## COX5A – Cytochrome c oxidase subunit 5A, mitochondrial in Equus caballus

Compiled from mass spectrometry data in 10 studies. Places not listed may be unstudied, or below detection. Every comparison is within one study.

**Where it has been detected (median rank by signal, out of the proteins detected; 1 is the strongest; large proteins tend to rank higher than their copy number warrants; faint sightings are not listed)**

  left ventricle	rank 120 of 3600 (2 studies, 97 to 140)
  right atrium	rank 130 of 3900 (2 studies, 120 to 150)
  right ventricle	rank 160 of 4600 (1 study)
  left atrium	rank 160 of 3100 (3 studies, 120 to 200)
  sperm	rank 72 of 190 (2 studies, 53 to 90)
  yolk sac fluid	rank 150 of 660 (1 study)
  deep digital flexor tendon	rank 770 of 3900 (1 study)
  superficial digital flexor tendon	rank 1200 of 4600 (1 study)
  common digital extensor tendon	rank 1100 of 3800 (1 study)
  myofibroblasts	rank 1200 of 3200 (1 study)
  endometrium	rank 1000 of 2000 (1 study)
  articular cartilage	rank 1400 of 3000 (1 study)

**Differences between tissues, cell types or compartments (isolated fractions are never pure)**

  deep digital flexor tendon vs common digital extensor tendon [Equus caballus]: 1.6× higher (n=19)